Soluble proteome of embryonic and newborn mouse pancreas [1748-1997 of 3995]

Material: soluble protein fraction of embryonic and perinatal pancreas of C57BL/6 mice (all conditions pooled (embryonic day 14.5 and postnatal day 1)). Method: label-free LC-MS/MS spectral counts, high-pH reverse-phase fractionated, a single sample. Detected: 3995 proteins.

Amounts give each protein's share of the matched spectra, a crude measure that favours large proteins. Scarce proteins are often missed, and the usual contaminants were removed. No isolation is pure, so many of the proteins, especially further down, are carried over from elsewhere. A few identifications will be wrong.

Cytoplasmic dynein 1 light intermediate chain 2 (Dync1li2) [Q6PDL0]: 0.011%; Peptidyl-prolyl cis-trans isomerase E (Ppie) [Q9QZH3]: 0.011%; GDP-mannose 4,6 dehydratase (Gmds) [Q8K0C9]: 0.011%; N-alpha-acetyltransferase 10 (Naa10) [Q9QY36]: 0.011%; Probable ATP-dependent RNA helicase DDX56 (Ddx56) [Q9D0R4]: 0.011%; Synapse-associated protein 1 (Syap1) [Q9D5V6]: 0.011%; Charged multivesicular body protein 4b (Chmp4b) [Q9D8B3]: 0.011%; DnaJ homolog subfamily C member 10 (Dnajc10) [Q9DC23]: 0.011%; ATP-dependent 6-phosphofructokinase, muscle type (Pfkm) [P47857]: 0.011%; Tubulin beta-6 chain (Tubb6) [Q922F4]: 0.011%; Guanine nucleotide-binding protein G(i) subunit alpha-3 (Gnai3) [Q9DC51]: 0.011%; Crk-like protein (Crkl) [P47941]: 0.011%; Nuclear inhibitor of protein phosphatase 1 (Ppp1r8) [Q8R3G1]: 0.011%; Fibulin-1 (Fbln1) [Q08879]: 0.011%; Mitochondrial dicarboxylate carrier (Slc25a10) [Q9QZD8]: 0.011%; Peptidyl-prolyl cis-trans isomerase FKBP2 (Fkbp2) [P45878]: 0.011%; ATP-dependent (S)-NAD(P)H-hydrate dehydratase (Naxd) [Q9CZ42]: 0.011%; Peroxisomal biogenesis factor 19 (Pex19) [Q8VCI5]: 0.011%; U3 small nucleolar RNA-associated protein 6 homolog (Utp6) [Q8VCY6]: 0.011%; Nucleolar protein 16 (Nop16) [Q9CPT5]: 0.011%; Gamma-soluble NSF attachment protein (Napg) [Q9CWZ7]: 0.011%; Mannose-1-phosphate guanylyltransferase regulatory subunit alpha (Gmppa) [Q922H4]: 0.01%; Coatomer subunit zeta-1 (Copz1) [P61924]: 0.01%; Transcription initiation factor IIB (Gtf2b) [P62915]: 0.01%; Ubiquitin domain-containing protein UBFD1 (Ubfd1) [Q78JW9]: 0.01%; Golgi-resident adenosine 3',5'-bisphosphate 3'-phosphatase (Bpnt2) [Q80V26]: 0.01%; Translocation protein SEC62 (Sec62) [Q8BU14]: 0.01%.
Nucleoporin NDC1 (Ndc1) [Q8VCB1]: 0.01%; Protein AMBP (Ambp) [Q07456]: 0.01%; DNA-directed RNA polymerases I, II, and III subunit RPABC3 (Polr2h) [Q923G2]: 0.01%; Serine/threonine-protein kinase 24 (Stk24) [Q99KH8]: 0.01%; CCR4-NOT transcription complex subunit 11 (Cnot11) [Q9CWN7]: 0.01%; Inosine triphosphate pyrophosphatase (Itpa) [Q9D892]: 0.01%; Translin-associated protein X (Tsnax) [Q9QZE7]: 0.01%; High mobility group protein HMG-I/HMG-Y (Hmga1) [P17095]: 0.01%; Synaptophysin-like protein 1 (Sypl1) [O09117]: 0.01%; Isopentenyl-diphosphate Delta-isomerase 1 (Idi1) [P58044]: 0.01%; Cathepsin B (Ctsb) [P10605]: 0.01%; GTPase NRas (Nras) [P08556]: 0.01%; Alanyl-tRNA-editing protein Aarsd1 (Aarsd1) [A2A4P3]: 0.01%; TRIO and F-actin-binding protein (Triobp) [Q99KW3]: 0.01%; Deoxyuridine 5'-triphosphate nucleotidohydrolase (Dut) [Q9CQ43]: 0.01%; N-alpha-acetyltransferase 50 (Naa50) [Q6PGB6]: 0.01%; Clathrin light chain B (Cltb) [Q6IRU5]: 0.01%; Serine/threonine-protein phosphatase 5 (Ppp5c) [Q60676]: 0.01%; Elongin-B (Elob) [P62869]: 0.01%; WD repeat-containing protein 5 (Wdr5) [P61965]: 0.01%; Caveolin-1 (Cav1) [P49817]: 0.01%; Signal recognition particle 14 kDa protein (Srp14) [A2AUM6]: 0.01%; Small ribosomal subunit protein eS27-like (Rps27l) [Q6ZWY3]: 0.01%; Diablo IAP-binding mitochondrial protein (Diablo) [Q9JIQ3]: 0.01%; Serum amyloid P-component (Apcs) [P12246]: 0.01%; Large ribosomal subunit protein eL34 (Rpl34) [Q9D1R9]: 0.01%; Beta-centractin (Actr1b) [Q8R5C5]: 0.01%.
Microsomal glutathione S-transferase 1 (Mgst1) [Q91VS7]: 0.01%; H1 histone family, member X (H1fx) [Q80ZM5]: 0.01%; Glutathione S-transferase Mu 5 (Gstm5) [P48774]: 0.01%; Protein H2-Ke2 (H2-Ke2) [G3UYF9]: 0.01%; DnaJ homolog subfamily A member 3, mitochondrial (Dnaja3) [Q99M87]: 0.01%; Prenylcysteine oxidase 1-like (Pcyox1l) [Q8C7K6]: 0.01%; PDZ domain-containing protein 8 (Pdzd8) [B9EJ80]: 0.01%; Voltage-dependent calcium channel subunit alpha-2/delta-1 (Cacna2d1) [O08532]: 0.01%; Golgin subfamily A member 3 (Golga3) [E9QP99]: 0.01%; Ppfia1 protein (Ppfia1) [B2RXW8]: 0.01%; Lipase maturation factor 1 (Lmf1) [Q3U3R4]: 0.01%; Integrin alpha-2 (Itga2) [Q62469]: 0.01%; Sorting nexin 3 (Snx3) [Q78ZM0]: 0.01%; U3 small nucleolar RNA-associated protein 15 homolog (Utp15) [Q8C7V3]: 0.01%; ATP-binding cassette sub-family F member 3 (Abcf3) [Q8K268]: 0.01%; CYFIP-related Rac1 interactor B (Cyrib) [Q921M7]: 0.01%; Capping protein (Actin filament), gelsolin-like (Capg) [Q99LB4]: 0.01%; Calcium-activated chloride channel regulator 3A-1 (Clca3a1) [Q9QX15]: 0.01%; FAST kinase domain-containing protein 4 (Tbrg4) [Q91YM4]: 0.01%; Splicing factor 45 (Rbm17) [Q8JZX4]: 0.01%; Disks large homolog 1 (Dlg1) [Q811D0]: 0.01%; Procollagen-proline, 2-oxoglutarate 4-dioxygenase (Proline 4-hydroxylase), alpha II polypeptide, isoform CRA_f (P4ha2) [Q5SX75]: 0.01%; Coiled-coil domain-containing protein 22 (Ccdc22) [Q9JIG7]: 0.01%; Prominin 1, isoform CRA_g (Prom1) [G3X9J8]: 0.01%; 5'-AMP-activated protein kinase subunit gamma-1 (Prkag1) [O54950]: 0.01%; Nuclear protein localization protein 4 homolog (Nploc4) [P60670]: 0.01%; Mitogen-activated protein kinase 3 (Mapk3) [Q63844]: 0.01%.
Peptidyl-glycine alpha-amidating monooxygenase (Pam) [E9Q704]: 0.01%; 28S ribosomal protein S29, mitochondrial (Dap3) [G3X9M0]: 0.01%; COP9 signalosome complex subunit 3 (Cops3) [O88543]: 0.01%; Glucosamine-6-phosphate deaminase 1 (Gnpda1) [O88958]: 0.01%; Lysosome-associated membrane glycoprotein 2 (Lamp2) [P17047]: 0.01%; Ribosome biogenesis protein BOP1 (Bop1) [P97452]: 0.01%; Calcium-binding protein 39 (Cab39) [Q06138]: 0.01%; DNA polymerase epsilon catalytic subunit A (Pole) [Q9WVF7]: 0.01%; Sorting nexin-5 (Snx5) [Q9D8U8]: 0.01%; Leucine-rich repeat-containing protein 40 (Lrrc40) [Q9CRC8]: 0.01%; Mediator of RNA polymerase II transcription subunit 23 (Med23) [Q80YQ2]: 0.01%; Alpha-taxilin (Txlna) [Q6PAM1]: 0.01%; U3 small nucleolar RNA-associated protein 14 homolog A (Utp14a) [Q640M1]: 0.01%; Protein Wdr36 (Wdr36) [Q3TAQ9]: 0.01%; Integrin alpha-5 (Itga5) [P11688]: 0.01%; Protein FAM114A2 (Fam114a2) [Q8VE88]: 0.01%; Replication factor C subunit 1 (Rfc1) [G3UXL4]: 0.01%; Deoxynucleotidyltransferase terminal-interacting protein 2 (Dnttip2) [Q8R2M2]: 0.01%; Zinc finger protein 512 (Znf512) [Q69Z99]: 0.01%; Small ribosomal subunit protein mS31 (Mrps31) [Q61733]: 0.01%; DnaJ homolog subfamily C member 11 (Dnajc11) [Q5U458]: 0.01%; Ubiquitin-protein ligase E3A (Ube3a) [O08759]: 0.01%; Ephrin type-A receptor 4 (Epha4) [Q03137]: 0.01%; Neuropilin-1 (Nrp1) [P97333]: 0.01%; Bcl-2-like protein 13 (Bcl2l13) [P59017]: 0.01%; Cadherin-11 (Cdh11) [P55288]: 0.01%; Guanine nucleotide-binding protein subunit alpha-13 (Gna13) [P27601]: 0.01%.
Bystin (Bysl) [O54825]: 0.01%; Cleavage and polyadenylation specificity factor subunit 2 (Cpsf2) [O35218]: 0.01%; Superkiller complex protein 3 (Skic3) [F8VPK0]: 0.01%; Coiled-coil and C2 domain-containing protein 1B (Cc2d1b) [F6XC25]: 0.01%; Rap1 GTPase-GDP dissociation stimulator 1 (Rap1gds1) [E9Q912]: 0.01%; Versican core protein (Vcan) [E9PYH0]: 0.01%; Switch-associated protein 70 (Swap70) [Q6A028]: 0.01%; Rap1 GTPase-activating protein 2 (Rap1gap2) [Q5SVL6]: 0.01%; Importin-4 (Ipo4) [Q8VI75]: 0.01%; Mitochondrial-processing peptidase subunit beta (Pmpcb) [Q9CXT8]: 0.01%; Protein transport protein Sec16A (Sec16a) [E9QAT4]: 0.01%; Protein Atad2b (Atad2b) [E9Q166]: 0.01%; Calcium/calmodulin-dependent protein kinase type 1 (Camk1) [Q91YS8]: 0.01%; Protein phosphatase 2 (Formerly 2A), regulatory subunit A (PR 65), beta isoform, isoform CRA_b (Ppp2r1b) [H3BKU1]: 0.01%; Translation initiation factor eIF2B subunit alpha (Eif2b1) [Q99LC8]: 0.01%; Small ribosomal subunit protein uS9m (Mrps9) [Q9D7N3]: 0.01%; PDZ domain-containing protein GIPC1 (Gipc1) [Q9Z0G0]: 0.01%; Something about silencing protein 10 (Utp3) [Q9JI13]: 0.01%; ADP-ribosylation factor GTPase-activating protein 1 (Arfgap1) [Q9EPJ9]: 0.01%; ADP-ribosylation factor-like protein 8B (Arl8b) [Q9CQW2]: 0.01%; von Willebrand factor A domain-containing protein 5A (Vwa5a) [Q99KC8]: 0.01%; Glutaryl-CoA dehydrogenase, mitochondrial (Gcdh) [Q60759]: 0.0095%; Aminoacyl tRNA synthase complex-interacting multifunctional protein 2 (Aimp2) [Q8R010]: 0.0095%; Tyrosine-protein kinase Yes (Yes1) [Q04736]: 0.0095%; Nuclear pore complex protein Nup98-Nup96 (Nup98) [Q6PFD9]: 0.0095%; Heat shock 70 kDa protein 13 (Hspa13) [Q8BM72]: 0.0095%; Prolyl 3-hydroxylase 3 (P3h3) [Q8CG70]: 0.0095%.
Ubiquitin-like protein 4A (Ubl4a) [P21126]: 0.0095%; Small ribosomal subunit protein mS23 (Mrps23) [Q8VE22]: 0.0095%; Pseudouridylate synthase 7 homolog (Pus7) [Q91VU7]: 0.0095%; Large ribosomal subunit protein bL21m (Mrpl21) [Q9D1N9]: 0.0095%; Golgi to ER traffic protein 4 homolog (Get4) [Q9D1H7]: 0.0095%; Cytochrome b-c1 complex subunit 7 (Uqcrb) [Q9CQB4]: 0.0095%; Large ribosomal subunit protein uL1m (Mrpl1) [Q99N96]: 0.0095%; Serine/threonine-protein kinase WNK1 (Wnk1) [P83741]: 0.0095%; Nucleolar and coiled-body phosphoprotein 1 (Nolc1) [E9Q5C9]: 0.0095%; Cathepsin D (Ctsd) [P18242]: 0.0095%; NADH dehydrogenase [ubiquinone] 1 beta subcomplex subunit 11, mitochondrial (Ndufb11) [O09111]: 0.0095%; Peptidyl-prolyl cis-trans isomerase H (Ppih) [A2BGI8]: 0.0095%; Serine/arginine-rich splicing factor 6 (Srsf6) [Q3TWW8]: 0.0095%; Splicing factor 3B subunit 6 (Sf3b6) [P59708]: 0.0095%; Serine/threonine-protein kinase 3 (Stk3) [Q9JI10]: 0.0095%; Phosphoglucomutase-like protein 5 (Pgm5) [Q8BZF8]: 0.0095%; Condensin-2 complex subunit D3 (Ncapd3) [Q6ZQK0]: 0.0095%; Mediator of DNA damage checkpoint protein 1 (Mdc1) [Q5PSV9]: 0.0095%; Outer mitochondrial transmembrane helix translocase (Atad1) [Q9D5T0]: 0.0095%; Erythrocyte protein band 4.1-like 1, isoform CRA_c (Epb4.1l1) [A2AUK5]: 0.0095%; Phosphoribosyl pyrophosphate synthase-associated protein 2 (Prpsap2) [Q8R574]: 0.0095%; Coiled-coil domain-containing protein 6 (Ccdc6) [D3YZP9]: 0.0095%; tRNA pseudouridine synthase Pus10 (Pus10) [Q9D3U0]: 0.0095%; Syntaxin-12 (Stx12) [Q9ER00]: 0.0095%; Multifunctional methyltransferase subunit TRM112-like protein (Trmt112) [Q9DCG9]: 0.0095%; Ribonucleoside-diphosphate reductase subunit M2 (Rrm2) [P11157]: 0.0095%; DNA segment, Chr 6, Wayne State University 176, expressed, isoform CRA_f (Fam3c) [G5E911]: 0.0095%.
Bifunctional polynucleotide phosphatase/kinase (Pnkp) [Q9JLV6]: 0.0095%; RNA-binding protein 10 (Rbm10) [Q99KG3]: 0.0095%; Uveal autoantigen with coiled-coil domains and ankyrin repeats (Uaca) [Q8CGB3]: 0.0095%; WASH complex subunit 4 (Washc4) [Q3UMB9]: 0.0095%; Protein phosphatase 1 regulatory subunit 21 (Ppp1r21) [Q3TDD9]: 0.0095%; Disabled homolog 2 (Dab2) [P98078]: 0.0095%; Kinesin-like protein KIF20A (Kif20a) [P97329]: 0.0095%; cAMP-dependent protein kinase type II-beta regulatory subunit (Prkar2b) [P31324]: 0.0095%; Signal transducing adapter molecule 2 (Stam2) [O88811]: 0.0095%; Ribosome-recycling factor, mitochondrial (Mrrf) [Q9D6S7]: 0.0095%; Activating signal cointegrator 1 complex subunit 3 (Ascc3) [E9PZJ8]: 0.0095%; Methionine synthase (Mtr) [A6H5Y3]: 0.0095%; CAP-Gly domain-containing linker protein 2 (Clip2) [Q9Z0H8]: 0.0095%; Alpha-1-antitrypsin 1-1 (Serpina1a) [P07758]: 0.0095%; Acyl carrier protein (Ndufab1) [F8WJ64]: 0.0095%; Lysosomal protective protein (Ctsa) [G3X8T3]: 0.0095%; Dynein light chain Tctex-type 1 (Dynlt1) [P51807]: 0.0095%; CUGBP Elav-like family member 2 (Celf2) [Q9Z0H4]: 0.0095%; BRO1 domain-containing protein BROX (Brox) [Q8K2Q7]: 0.0095%; Armadillo repeat-containing protein 10 (Armc10) [D3Z5T2]: 0.0095%; 26S proteasome non-ATPase regulatory subunit 8 (Psmd8) [Q9CX56]: 0.0095%; Enoyl-[acyl-carrier-protein] reductase, mitochondrial (Mecr) [Q9DCS3]: 0.0095%; Eukaryotic translation initiation factor 1A, X-chromosomal (Eif1ax) [Q8BMJ3]: 0.0095%; Serine protease HTRA2, mitochondrial (Htra2) [Q9JIY5]: 0.0095%; ADP-ribosylation factor-like protein 3 (Arl3) [Q9WUL7]: 0.0095%; Coronin-1B (Coro1b) [Q9WUM3]: 0.0095%; 3'(2'),5'-bisphosphate nucleotidase 1 (Bpnt1) [Q9Z0S1]: 0.0095%.
Protein S100-A10 (S100a10) [P08207]: 0.0095%; Transcription factor A, mitochondrial (Tfam) [P40630]: 0.0095%; PEST proteolytic signal-containing nuclear protein (Pcnp) [Q3TM89]: 0.0095%; Syntaxin-binding protein 3 (Stxbp3) [Q60770]: 0.0095%; DDRGK domain-containing protein 1 (Ddrgk1) [Q80WW9]: 0.0095%; Protein canopy homolog 4 (Cnpy4) [Q8BQ47]: 0.0095%; Histone chaperone ASF1A (Asf1a) [Q9CQE6]: 0.0095%; Ras-related protein Rap-2c (Rap2c) [Q8BU31]: 0.0095%; Amine oxidase [flavin-containing] B (Maob) [Q8BW75]: 0.0095%; Protein phosphatase 1F (Ppm1f) [Q8CGA0]: 0.0095%; Multiple coagulation factor deficiency protein 2 homolog (Mcfd2) [Q8K5B2]: 0.0095%; Nucleoporin NUP35 (Nup35) [Q8R4R6]: 0.0095%; Golgi membrane protein 1 (Golm1) [Q91XA2]: 0.0095%; Cleavage stimulation factor subunit 1 (Cstf1) [Q99LC2]: 0.0095%; Protein dpy-30 homolog (Dpy30) [Q99LT0]: 0.0095%; Peroxisomal trans-2-enoyl-CoA reductase (Pecr) [Q99MZ7]: 0.0095%; Long-chain-fatty-acid--CoA ligase 1 (Acsl1) [D3Z041]: 0.0095%; AP-1 complex subunit sigma-1A (Ap1s1) [P61967]: 0.0095%; tRNA pseudouridine synthase (Pus1) [H7BX59]: 0.0095%; MAGUK p55 subfamily member 7 (Mpp7) [G5E8S8]: 0.0095%; Non-histone chromosomal protein HMG-14 (Hmgn1) [D3Z607]: 0.0095%; SMT3 suppressor of mif two 3 homolog 3 (Yeast), isoform CRA_b (Sumo3) [G3UWX9]: 0.0095%; DNA primase large subunit (Prim2) [P33610]: 0.0095%; Peripheral plasma membrane protein CASK (Cask) [O70589]: 0.0095%; UDP-glucose 6-dehydrogenase (Ugdh) [O70475]: 0.0095%; PDZ and LIM domain protein 1 (Pdlim1) [O70400]: 0.0095%; Arf-GAP with Rho-GAP domain, ANK repeat and PH domain-containing protein 1 (Arap1) [F6XBJ8]: 0.0095%.
CTP synthase 1 (Ctps1) [P70698]: 0.0095%; Atlastin-2 (Atl2) [E9QND8]: 0.0095%; Unconventional myosin-Ie (Myo1e) [E9Q634]: 0.0095%; Casein kinase I isoform alpha (Csnk1a1) [E9Q3W1]: 0.0095%; Inosine-5'-monophosphate dehydrogenase (Impdh1) [E0CYE2]: 0.0095%; Putative oxidoreductase GLYR1 (Glyr1) [D3YYT1]: 0.0095%; SWI/SNF-related matrix-associated actin-dependent regulator of chromatin subfamily D member 1 (Smarcd1) [Q61466]: 0.0095%; SCAN domain containing 3 (Zbed5) [B2RPU8]: 0.0095%; Histone lysine acetyltransferase CREBBP (Crebbp) [P45481]: 0.0095%; Malonate--CoA ligase ACSF3, mitochondrial (Acsf3) [Q3URE1]: 0.0095%; Src substrate cortactin (Cttn) [Q60598]: 0.0095%; Kynurenine--oxoglutarate transaminase 3 (Kyat3) [Q71RI9]: 0.0095%; Protein VAC14 homolog (Vac14) [Q80WQ2]: 0.0095%; Cell division cycle protein 23 homolog (Cdc23) [Q8BGZ4]: 0.0095%; Aladin (Aaas) [P58742]: 0.0095%; Lon protease homolog 2, peroxisomal (Lonp2) [Q9DBN5]: 0.0095%; IST1 homolog (Ist1) [Q9CX00]: 0.0095%; Rab GTPase-binding effector protein 2 (Rabep2) [Q91WG2]: 0.0095%; Exosome complex component RRP4 (Exosc2) [Q8VBV3]: 0.0095%; Nuclear pore complex protein Nup85 (Nup85) [Q8R480]: 0.0095%; pre-mRNA 3' end processing protein WDR33 (Wdr33) [Q8K4P0]: 0.0095%; Integrator complex subunit 4 (Ints4) [Q8CIM8]: 0.0095%; Death-inducer obliterator 1 (Dido1) [Q8C9B9]: 0.0095%; Small ribosomal subunit protein mS27 (Mrps27) [Q8BK72]: 0.0095%; C-terminal-binding protein 2 (Ctbp2) [P56546]: 0.0095%; Fibulin-5 (Fbln5) [Q9WVH9]: 0.0095%; Syntaxin-6 (Stx6) [Q9JKK1]: 0.0095%.
3-hydroxyisobutyryl-CoA hydrolase, mitochondrial (Hibch) [Q8QZS1]: 0.0095%; RNA-binding protein 47 (Rbm47) [Q91WT8]: 0.0095%; Acidic leucine-rich nuclear phosphoprotein 32 family member B (Anp32b) [Q9EST5]: 0.0095%; Triokinase/FMN cyclase (Tkfc) [Q8VC30]: 0.0095%; Estradiol 17-beta-dehydrogenase 11 (Hsd17b11) [Q9EQ06]: 0.0095%; Nuclear receptor-binding protein (Nrbp1) [Q99J45]: 0.0095%; Protein Niban 2 (Niban2) [Q8R1F1]: 0.0095%.